Bos taurus Alpha-crystallin A chain (CRYAA)

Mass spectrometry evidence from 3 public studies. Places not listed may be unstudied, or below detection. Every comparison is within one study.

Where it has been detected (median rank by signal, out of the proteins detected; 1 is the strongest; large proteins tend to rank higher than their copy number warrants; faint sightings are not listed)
- vitreous humor [rank 3 of 1200 (1 study)]

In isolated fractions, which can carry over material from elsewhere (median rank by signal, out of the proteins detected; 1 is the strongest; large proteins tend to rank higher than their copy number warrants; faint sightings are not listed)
- lens cortex, insoluble fraction [rank 1 of 1200 (1 study)]
- lens cortex, soluble fraction [rank 1 of 710 (1 study)]
- vitreous humor, extracellular vesicles [rank 28 of 970 (1 study)]
- rod outer segments, membranes [rank 810 of 2900 (1 study)]

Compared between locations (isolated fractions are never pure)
- outer cortex region 2 vs inner cortex, in insoluble fraction of lens cortex fiber cells from bovine lenses: 1.5x lower (n=4)